**Bos taurus Mitochondrial fission regulator 1-like (MTFR1L)**

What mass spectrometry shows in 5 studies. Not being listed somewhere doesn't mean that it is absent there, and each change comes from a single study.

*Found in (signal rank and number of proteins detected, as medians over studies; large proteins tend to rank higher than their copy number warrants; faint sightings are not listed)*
* 4-6 cell embryo — rank 860 of 1600 (1 study)
* testis — rank 1400 of 4400 (1 study)
* 8-12 cell embryo — rank 1000 of 1600 (1 study)
* embryo — rank 1100 of 1700 (1 study)
* blastocyst — rank 1200 of 2000 (1 study)
* myoblasts — rank 3100 of 4800 (1 study)

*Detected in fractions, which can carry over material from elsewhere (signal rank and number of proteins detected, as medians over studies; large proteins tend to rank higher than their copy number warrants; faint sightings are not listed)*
* heart, mitochondria — rank 580 of 3500 (1 study)

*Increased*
* primary bovine myoblast lines derived from skeletal muscle and expanded in culture; conventional differentiation medium vs undifferentiated myoblasts in myoblast medium: 1.7× (n=2)